**Cilp, Cartilage intermediate layer protein in Rattus norvegicus**

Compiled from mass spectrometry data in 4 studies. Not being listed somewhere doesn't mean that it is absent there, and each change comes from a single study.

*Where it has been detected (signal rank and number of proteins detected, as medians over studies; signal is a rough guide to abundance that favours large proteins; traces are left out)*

urine: rank 490 of 1900 (1 study)
biotube graft: rank 520 of 1600 (1 study)
bone marrow mesenchymal stromal cells: rank 2300 of 7300 (1 study)

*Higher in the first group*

7-day myotubes vs undifferentiated myoblasts, in membrane-enriched fraction of rat L6 myoblast cell line differentiated into myotubes: 1.9-fold (n=3)